**HSP90B1 – Endoplasmin in Sus scrofa [Q29092]**

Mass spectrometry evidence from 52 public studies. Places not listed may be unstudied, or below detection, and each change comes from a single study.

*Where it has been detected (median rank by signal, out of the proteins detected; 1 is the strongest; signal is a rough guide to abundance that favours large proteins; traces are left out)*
• pituitary gland: no. 8 of 6400 (1 study)
• endometrium: no. 12 of 5100 (1 study)
• pancreas: no. 14 of 6500 (2 studies, 11 to 18)
• granulosa cells: no. 14 of 3700 (2 studies, 9 to 20)
• artery: no. 12 of 2100 (1 study)
• anterior pituitary cells: no. 23 of 6400 (1 study)
• jejunum (Sus scrofa domesticus with Porcine epidemic diarrhea virus): no. 12 of 1300 (1 study)
• jejunum: no. 15 of 1300 (1 study)
• liver: no. 29 of 3700 (2 studies, 11 to 47)
• adenohypophysis: no. 30 of 2600 (1 study)
• distal colon: no. 35 of 3200 (1 study)
• ileum: no. 38 of 3300 (1 study)
• oocytes: no. 30 of 1700 (1 study)
• peripheral blood mononuclear cells: no. 49 of 2800 (1 study)
• pancreatic ductal organoids: no. 89 of 8300 (1 study)
• airway leukocytes: no. 52 of 2400 (1 study)
• kidney: no. 62 of 3300 (1 study)
• jejunum: no. 65 of 3500 (1 study)
• duodenum: no. 70 of 3500 (1 study)
• lung lower lobe: no. 68 of 3200 (1 study)
• left atrium: no. 92 of 5200 (1 study)
• lung upper lobe: no. 75 of 2900 (1 study)
• left ventricle: no. 99 of 5000 (1 study)
• stomach pylorus: no. 80 of 3000 (1 study)
• right ventricle: no. 100 of 5000 (1 study)
• Sertoli cells: no. 12 of 59 (1 study)
• small intestine submucosa: no. 58 of 1300 (1 study)
• lung: no. 100 of 4200 (2 studies, 50 to 160)
• stomach fundus: no. 80 of 2400 (1 study)
• vocal fold: no. 66 of 1600 (1 study)
• right atrium: no. 120 of 5200 (1 study)
• proximal colon: no. 100 of 3500 (1 study)
• cerebral cortex: no. 120 of 4600 (1 study)
• liver: no. 79 of 1500 (1 study)
• lung: no. 140 of 4600 (1 study)
• bladder urothelium: no. 46 of 490 (1 study)
• glomerulus: no. 99 of 1400 (1 study)
• muscle satellite cells: no. 140 of 2700 (1 study)
• cecum: no. 170 of 3500 (1 study)
• caudate nucleus: no. 210 of 5100 (1 study)
• mandibular alveolar bone: no. 59 of 400 (1 study)
• IPEC-J2 cells: no. 140 of 2000 (1 study)
• maxillary alveolar bone: no. 64 of 430 (1 study)
• longissimus dorsi muscle: no. 250 of 5100 (1 study)
• articular cartilage: no. 81 of 520 (1 study)
• breast: no. 180 of 2200 (1 study)
• IPEC-J2 cells (Sus scrofa with Salmonella enterica): no. 190 of 2100 (1 study)
• heart: no. 200 of 1700 (3 studies, 120 to 220)
• heart: no. 180 of 1400 (1 study)
• retina: no. 120 of 610 (3 studies, 110 to 140)
• feces (microbial community with Sus scrofa domesticus): no. 70 of 160 (1 study)
• skeletal muscle (thigh): no. 240 of 1700 (1 study)
• heart left ventricle: no. 290 of 2400 (2 studies, 180 to 400)
• skeletal muscle (upper arm): no. 240 of 1600 (1 study)
• skeletal muscle: no. 320 of 1800 (4 studies, 230 to 400)
• fermented sausage (Sus scrofa with Lactococcus lactis): no. 400 of 1900 (1 study)
• biceps femoris muscle: no. 290 of 910 (1 study)
• triceps brachii muscle: no. 320 of 950 (1 study)
• blood plasma: no. 380 of 1000 (1 study)
• sperm: no. 730 of 1500 (2 studies, 620 to 840)
• sperm: no. 840 of 1700 (1 study)

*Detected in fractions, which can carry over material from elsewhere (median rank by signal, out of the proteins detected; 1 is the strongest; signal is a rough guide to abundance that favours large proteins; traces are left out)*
• artery, decellularized extracellular matrix: no. 7 of 2400 (1 study)
• liver, microsomes: no. 16 of 1000 (2 studies, 12 to 20)
• liver, microsomes: no. 52 of 1600 (1 study)
• gastric parietal cells, tubulovesicles: no. 70 of 2400 (1 study)
• gastric parietal cells, stimulation-associated vesicles: no. 180 of 2400 (1 study)
• liver, cytosol: no. 230 of 1300 (1 study)
• kidney, cytosol: no. 300 of 1600 (1 study)
• breast, decellularized extracellular matrix: no. 270 of 1300 (1 study)

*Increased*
• adenohypophysis of 6-month-old pigs; GHR knockout vs wild type: 1.6× (n=4)
• skeletal muscle of domestic pigs; DMD exon 52 deletion vs wild type, younger than 1 week: 1.7× (n=4)
• skeletal muscle (tibialis cranialis) of 3.5-month-old pigs; Duchenne muscular dystrophy model (DMD exon 52 deletion) vs wild type: 1.8× (n=3)